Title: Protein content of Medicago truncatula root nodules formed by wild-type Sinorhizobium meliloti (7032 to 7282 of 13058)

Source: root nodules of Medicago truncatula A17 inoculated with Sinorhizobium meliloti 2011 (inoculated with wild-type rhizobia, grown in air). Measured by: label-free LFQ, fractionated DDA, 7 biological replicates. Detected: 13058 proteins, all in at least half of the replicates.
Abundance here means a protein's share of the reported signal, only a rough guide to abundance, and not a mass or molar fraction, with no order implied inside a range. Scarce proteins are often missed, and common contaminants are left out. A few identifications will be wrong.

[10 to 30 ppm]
gene or accession,name,matched species
11405569,Chromatin remodeling complex subunit,Medicago truncatula
11405627,Ammonium transporter,Medicago truncatula
11408091,Putative sterile alpha motif/pointed domain-containing protein,Medicago truncatula
11409421,Disease resistance protein (CC-NBS-LRR class) family protein,Medicago truncatula
11410037,Exosome complex exonuclease RRP41,Medicago truncatula
11410322,Linker histone H1 and h5 family protein,Medicago truncatula
11410773,Hexosyltransferase,Medicago truncatula
11410884,60S ribosomal protein L7,Medicago truncatula
11411511,EF hand calcium-binding family protein,Medicago truncatula
11411611,Alkaline/neutral invertase,Medicago truncatula
11412171,"Putative aminoacyltransferase, E1 ubiquitin-activating enzyme",Medicago truncatula
11412805,NDX1 homeobox protein,Medicago truncatula
11413329,Uncharacterized protein,Medicago truncatula
11413607,Pre-mRNA splicing factor,Medicago truncatula
11414313,Emsy amine-terminus (ENT)/plant tudor-like domain protein,Medicago truncatula
11414606,1-O-acylglucose:anthocyanin acyltransferase,Medicago truncatula
11414690,Putative oxidoreductase,Medicago truncatula
11414735,IQ calmodulin-binding motif protein,Medicago truncatula
11415143,Component of IIS longevity pathway SMK-1 domain protein,Medicago truncatula
11415434,Chromatin remodeling complex subunit,Medicago truncatula
11415534,GDP-fucose protein O-fucosyltransferase,Medicago truncatula
11417034,Glutathione S-transferase,Medicago truncatula
11417046,"Capsanthin/capsorubin synthase, chromoplast protein",Medicago truncatula
11417531,Putative TIR domain-containing protein,Medicago truncatula
11419409,Calcineurin-like metallo-phosphoesterase superfamily protein,Medicago truncatula
11419488,ADP-ribosylation factor GTPase-activating protein AGD10,Medicago truncatula
11419925,ATP-dependent zinc metalloprotease FTSH-like protein,Medicago truncatula
11420167,Carboxylesterase-like protein,Medicago truncatula
11420450,Cytoplasmic tRNA 2-thiolation protein 1,Medicago truncatula
11420479,Methyltransferase-like protein,Medicago truncatula
11421404,Putative mitochondrial carrier protein,Medicago truncatula
11421666,Pmr5/Cas1p GDSL/SGNH-like acyl-esterase family protein,Medicago truncatula
11421924,Putative polar-amino-acid-transporting ATPase,Medicago truncatula
11422765,Putative transcription regulator IWS1 family,Medicago truncatula
11422868,Putative diaminohydroxyphosphoribosylaminopyrimidine deaminase,Medicago truncatula
11425064,Mitochondrial Rho GTPase,Medicago truncatula
11425207,Putative ribosomal protein S30Ae/sigma 54 modulation protein,Medicago truncatula
11425443,Metaxin,Medicago truncatula
11426648,GCN5-like protein 1 (GCN5L1) protein,Medicago truncatula
11427231,Serine/Threonine kinase family protein,Medicago truncatula
11427549,Putative nucleotide-binding alpha-beta plait domain-containing protein,Medicago truncatula
11428421,Putative major sperm protein (MSP),Medicago truncatula
11428800,Glycosyltransferase,Medicago truncatula
11428820,TPX2 (Targeting protein for Xklp2) family protein,Medicago truncatula
11428918,LRR receptor-like kinase,Medicago truncatula
11429169,Putative nucleotide-binding alpha-beta plait domain-containing protein,Medicago truncatula
11429277,N-acyl-L-amino-acid amidohydrolase,Medicago truncatula
11429840,Tousled-like kinase 2,Medicago truncatula
11430756,Putative Gnk2-like domain-containing protein,Medicago truncatula
11430889,Structural maintenance of chromosomes protein,Medicago truncatula
11431305,Phosphoribosylglycinamide formyltransferase,Medicago truncatula
11431495,MAP kinase kinase kinase-like protein,Medicago truncatula
11432489,Uncharacterized protein,Medicago truncatula
11433024,Putative molybdate transporter 1/2,Medicago truncatula
11433119,BZIP transcription factor,Medicago truncatula
11433210,Glutamate dehydrogenase,Medicago truncatula
11433233,Putative UDP-glucuronate 4-epimerase,Medicago truncatula
11433462,GDSL-like lipase/acylhydrolase,Medicago truncatula
11434344,LisH/CRA/RING-U-box protein,Medicago truncatula
11435294,"NEFA-interacting nuclear protein NIP30, putative",Medicago truncatula
11435312,Putative transcription factor C3H family,Medicago truncatula
11435747,Kinesin-like protein,Medicago truncatula
11435873,COP9 signalosome complex subunit 1,Medicago truncatula
11436050,Phox (PX) domain protein,Medicago truncatula
11436464,PfkB family carbohydrate kinase,Medicago truncatula
11436679,"Transmembrane protein, putative",Medicago truncatula
11436892,Pre-mRNA-splicing factor 38,Medicago truncatula
11437317,"Putative selenoprotein, Rdx type",Medicago truncatula
11437370,Putative L-ascorbate peroxidase,Medicago truncatula
11437528,Tyrosine kinase family protein,Medicago truncatula
11437531,Putative transcription factor WD40-like family,Medicago truncatula
11437997,Enhanced downy mildew protein,Medicago truncatula
11438183,Adenylate cyclase,Medicago truncatula
11438459,Expansin-B1-like protein,Medicago truncatula
11439465,"Eukaryotic translation initiation factor 2c, putative",Medicago truncatula
11440290,DnaJ heat shock family protein,Medicago truncatula
11440476,"Glutamyl-tRNA(Gln) amidotransferase subunit A, chloroplastic/mitochondrial",Medicago truncatula
11441873,SAC3/GANP/Nin1/mts3/eIF-3 p25 family protein,Medicago truncatula
11442267,Purple acid phosphatase,Medicago truncatula
11442389,Acting on ester bonds hydrolase,Medicago truncatula
11445112,IQ calmodulin-binding motif protein,Medicago truncatula
11445637,"Glucan endo-1,3-beta-glucosidase-like protein",Medicago truncatula
11445937,Putative transcription factor WRKY family,Medicago truncatula
11446168,Glycosyltransferase,Medicago truncatula
25480860,Cornichon family protein,Medicago truncatula
25481896,Uncharacterized protein,Medicago truncatula
25482212,"Complex 1 protein, LYR family protein",Medicago truncatula
25483116,Pectate lyase,Medicago truncatula
25483511,Uncharacterized protein,Medicago truncatula
25483545,Homogentisate phytyltransferase,Medicago truncatula
25483594,TRAF-type zinc finger protein,Medicago truncatula
25484404,Actin-related protein ARP4,Medicago truncatula
25484538,"Integral membrane protein, putative",Medicago truncatula
25484546,Endosomal targeting BRO1-like domain protein,Medicago truncatula
25484694,Cyclin-like protein,Medicago truncatula
25485103,ACI13-like protein,Medicago truncatula
25486022,GDSL-like lipase/acylhydrolase,Medicago truncatula
25486037,Subtilisin-like serine protease,Medicago truncatula
25488140,C2 domain protein,Medicago truncatula
25488603,DCD (Development and cell death) domain protein,Medicago truncatula
25488912,3-hydroxyisobutyryl-CoA hydrolase-like protein,Medicago truncatula
25490254,39S ribosomal protein L53/MRP-L53,Medicago truncatula
25490906,Microsomal omega-3 fatty acid desaturase,Medicago truncatula
25492293,Protein HIRA,Medicago truncatula
25492546,Putative S-phase kinase-associated protein,Medicago truncatula
25492801,Dirigent protein,Medicago truncatula
25493500,Chromatin-binding protein,Medicago truncatula
25493855,Putative transcription factor bZIP family,Medicago truncatula
25494497,Chalcone and stilbene synthase family protein,Medicago truncatula
25496562,DEAD-box ATP-dependent RNA helicase,Medicago truncatula
25496896,Late embryogenesis abundant protein,Medicago truncatula
25499016,Cytoplasmic tRNA 2-thiolation protein 2,Medicago truncatula
25499146,Homocysteine S-methyltransferase-like protein,Medicago truncatula
25499284,Glutathione gamma-glutamylcysteinyltransferase,Medicago truncatula
25500166,Putative ribose-phosphate diphosphokinase,Medicago truncatula
25500443,Beta-galactosidase,Medicago truncatula
25500541,Charged multivesicular body protein,Medicago truncatula
25500577,Putative transcription factor 25,Medicago truncatula
25500734,Indole-3-acetic acid-amido synthetase,Medicago truncatula
25500863,Calmodulin-binding receptor-like cytoplasmic kinase,Medicago truncatula
25501540,Serine/Threonine kinase family protein,Medicago truncatula
25501827,Putative sieve element occlusion,Medicago truncatula
25501869,"Signal transducer, putative",Medicago truncatula
25501928,PLAT-plant-stress protein,Medicago truncatula
A0A072TH66,"DNA topoisomerase I, bacterial protein",Medicago truncatula
A0A072TLU8,Actin-related protein 2/3 complex subunit 5,Medicago truncatula
A0A072TTV3,Filament-like plant protein,Medicago truncatula
A0A072TUN9,Mannosyl-oligosaccharide glucosidase,Medicago truncatula
A0A072TXQ1,CASP-like protein,Medicago truncatula
A0A072U284,Hexosyltransferase,Medicago truncatula
A0A072U4Q5,Sphingoid long-chain bases kinase-like protein,Medicago truncatula
A0A072U710,"Transmembrane protein, putative",Medicago truncatula
A0A072UAU6,tRNA (adenine(58)-N(1))-methyltransferase,Medicago truncatula
A0A072UEX7,Neutral alpha-glucosidase,Medicago truncatula
A0A072UFV5,Nodule-specific Glycine Rich Peptide MtNodGRP1C,Medicago truncatula
A0A072UGM6,"Ferredoxin-thioredoxin reductase, catalytic chain",Medicago truncatula
A0A072UJL3,Strubbelig receptor family protein,Medicago truncatula
A0A072UQ57,U3 small nucleolar ribonucleoprotein protein MPP10,Medicago truncatula
A0A072UQQ2,Myosin-like protein,Medicago truncatula
A0A072UTB1,Golgi SNAP receptor complex member 1,Medicago truncatula
A0A072UWI5,SWIB/MDM2 domain protein,Medicago truncatula
A0A072UXY9,Sec1-like protein,Medicago truncatula
A0A072V4T4,Glycoside hydrolase family 1 protein,Medicago truncatula
A0A072V6S3,EEIG1/EHBP1 protein amino-terminal domain protein,Medicago truncatula
A0A072VA92,DNA repair helicase (Rad3),Medicago truncatula
A0A072VCD1,Ubiquitin system component CUE protein,Medicago truncatula
A0A072VD11,Hydroxyacylglutathione hydrolase,Medicago truncatula
A0A072VIB2,F-box/LRR protein,Medicago truncatula
A0A072VRX6,Metallo-beta-lactamase superfamily protein,Medicago truncatula
A0A072VYA0,MAP kinase kinase kinase-like protein,Medicago truncatula
A2Q5C4,Methyltransferase,Medicago truncatula
add,Putative adenosine deaminase,Sinorhizobium meliloti
APY1,Apyrase-like protein,Medicago truncatula
cdd,Putative cytidine deaminase,Sinorhizobium meliloti
cyaF2,putative adenylate/guanylate cyclase,Sinorhizobium meliloti
CYP710A15,Cytochrome P450 family monooxygenase,Medicago truncatula
cysI,Putative sulfite reductase,Sinorhizobium meliloti
def2,Putative polypeptide deformylase,Sinorhizobium meliloti
dxr,putative 1-deoxy-D-xylulose 5-phosphate reductoisomerase,Sinorhizobium meliloti
G7I2P6,Uncharacterized protein,Medicago truncatula
G7IBE4,HAUS augmin-like complex subunit-like protein,Medicago truncatula
G7ICR6,Putative oxidoreductase,Medicago truncatula
G7IEF4,Phenazine biosynthesis PhzC/PhzF family protein,Medicago truncatula
G7IEI1,Putative SAP30-binding protein,Medicago truncatula
G7IFT4,LRR receptor-like kinase,Medicago truncatula
G7IRF4,Serine/threonine-protein phosphatase,Medicago truncatula
G7IRQ5,Serine/Threonine kinase family protein,Medicago truncatula
G7IRZ7,Putative mitochondrial 28S ribosomal protein S34,Medicago truncatula
G7IUG9,Glyoxylate/succinic semialdehyde reductase,Medicago truncatula
G7J120,Glutamate-ammonia ligase-like protein,Medicago truncatula
G7J6Q2,FAM91A1-like protein,Medicago truncatula
G7JK55,"Elongation factor G, chloroplastic",Medicago truncatula
G7JSQ8,E3 ubiquitin-protein ligase synoviolin-like protein,Medicago truncatula
G7JZJ2,NAD(P)H dehydrogenase B2,Medicago truncatula
G7K7L7,"Transmembrane protein, putative",Medicago truncatula
G7KCC3,Putative survival motor neuron,Medicago truncatula
G7KRK0,Eukaryotic aspartyl protease family protein,Medicago truncatula
G7L4U7,Ubiquitin carboxyl-terminal hydrolase,Medicago truncatula
gcp,putative O-sialoglycoprotein endopeptidase,Sinorhizobium meliloti
hemC,putative porphobilinogen deaminase,Sinorhizobium meliloti
ID:35934956,Putative response regulator,Sinorhizobium meliloti
ID:35935064,Putative proline racemase,Sinorhizobium meliloti
ID:35935431,Putative alcohol dehydrogenase,Sinorhizobium meliloti
ID:35936607,Putative glutaryl-CoA dehydrogenase,Sinorhizobium meliloti
ID:35938208,"Putative organic acid ABC transporter,periplasmic solute-binding protein",Sinorhizobium meliloti
ID:35965266,Hypothetical protein,Sinorhizobium meliloti
ID:35965337,hypothetical protein,Sinorhizobium meliloti
ID:35965398,Putative amino-acid permease,Sinorhizobium meliloti
ID:35965645,hypothetical protein,Sinorhizobium meliloti
ID:35965747,Putative oxygen-independent coproporphyrinogen III oxidase,Sinorhizobium meliloti
ID:35965861,putative transmembrane protein,Sinorhizobium meliloti
ID:35965990,hypothetical protein,Sinorhizobium meliloti
ID:35966415,Putative acyl-CoA dehydrogenase,Sinorhizobium meliloti
ID:35966669,hypothetical protein,Sinorhizobium meliloti
ID:35966683,putative MFS permease,Sinorhizobium meliloti
ID:35966718,hypothetical protein,Sinorhizobium meliloti
ID:35966791,"Oxidoreductase,short chain dehydrogenase/reductase family",Sinorhizobium meliloti
ID:35967105,Putative transcription regulator,Sinorhizobium meliloti
ID:35967277,hypothetical protein,Sinorhizobium meliloti
ID:35967480,Putative ABC transporter ATP-binding protein,Sinorhizobium meliloti
ID:35967595,hypothetical protein,Sinorhizobium meliloti
ID:35967623,hypothetical protein,Sinorhizobium meliloti
ID:35967803,hypothetical protein,Sinorhizobium meliloti
ID:35967903,hypothetical protein,Sinorhizobium meliloti
ID:35968187,Putative oxidoreductase,Sinorhizobium meliloti
ID:35968192,Putative amino-acid permease,Sinorhizobium meliloti
ID:35968502,Multidrug resistance protein,Sinorhizobium meliloti
ID:35968583,"Putative organic acid ABC transporter,periplasmic solute-binding component",Sinorhizobium meliloti
ID:35968747,hypothetical protein,Sinorhizobium meliloti
ID:35968857,hypothetical protein,Sinorhizobium meliloti
ID:35968955,"Putative amino acid or peptide ABC transporter,periplasmic solute-binding component",Sinorhizobium meliloti
ID:35969049,putative beta-glucosidase,Sinorhizobium meliloti
ID:35973280,hypothetical protein,Sinorhizobium meliloti
iolC,Putative sugar kinase,Sinorhizobium meliloti
melA,"Alpha-galactosidase,melibiase",Sinorhizobium meliloti
MtPT6,High affinity inorganic phosphate transporter,Medicago truncatula
MTR_0042s0190,Benzyl alcohol O-benzoyltransferase,Medicago truncatula
MTR_1g038793,p-loop nucleoside triphosphate hydrolase superfamily protein,Medicago truncatula
MTR_1g094810,Calcium-dependent lipid-binding (CaLB domain) family protein,Medicago truncatula
MTR_1g492720,Uncharacterized protein,Medicago truncatula
MTR_2g006570,Serine hydroxymethyltransferase,Medicago truncatula
MTR_3g078030,Uncharacterized protein,Medicago truncatula
MTR_3g109620,"Transcriptional regulatory plant protein, putative",Medicago truncatula
MTR_3g111330,Zinc-binding dehydrogenase family oxidoreductase,Medicago truncatula
MTR_3g118360,"Probable alanine--tRNA ligase, chloroplastic",Medicago truncatula
MTR_4g067050,"Gamma-secretase subunit Aph-1, putative",Medicago truncatula
MTR_4g099120,"Membrane lipoprotein, putative",Medicago truncatula
MTR_4g102250,Myelodysplasia-myeloid leukemia factor 1-interacting protein,Medicago truncatula
MTR_5g020120,MIP18 family plant protein,Medicago truncatula
MTR_5g056735,Nodule Cysteine-Rich (NCR) secreted peptide,Medicago truncatula
MTR_5g069780,ATP-dependent zinc metalloprotease FTSH protein,Medicago truncatula
MTR_5g087390,Indole-3-acetaldehyde oxidase,Medicago truncatula
MTR_6g006245,Nodule Cysteine-Rich (NCR) secreted peptide,Medicago truncatula
MTR_6g079660,"Putative aminoacyltransferase, E1 ubiquitin-activating enzyme",Medicago truncatula
MTR_6g086630,ARF GTPase activator,Medicago truncatula
MTR_7g065640,"Glutathione S-transferase, amino-terminal domain protein",Medicago truncatula
MTR_7g079850,GDT1 family protein,Medicago truncatula
MTR_7g082650,LisH domain and HEAT repeat KIAA1468-like protein,Medicago truncatula
MTR_7g084400,Substrate carrier family protein,Medicago truncatula
MTR_8g005980,Cytoplasmic-like malate dehydrogenase,Medicago truncatula
MTR_8g010230,Defensin-like protein,Medicago truncatula
MTR_8g066330,PIG-X/PBN1 family protein,Medicago truncatula
MTR_8g079355,NBS-LRR resistance protein,Medicago truncatula
nnrR,"NnrR transcriptional regulator,likely involved in the regulation of nap,nir,and/or nor genes",Sinorhizobium meliloti
pstB,putative phosphate import ATP-binding ABC transporter,Sinorhizobium meliloti
queA,putative S-adenosylmethionine:tRNA ribosyltransferase-isomerase(queuosine biosynthesis protein QueA),Sinorhizobium meliloti
rpoE3,RNA polymerase sigma-E factor (sigma-24),Sinorhizobium meliloti
rps3,30S ribosomal protein S3,Medicago truncatula
RR1,Response regulator 1,Medicago truncatula
trmU,Putative tRNA 5-methylaminomethyl-2-thiouridylate-methyltransferase,Sinorhizobium meliloti
truA,putative tRNA pseudouridine synthase A,Sinorhizobium meliloti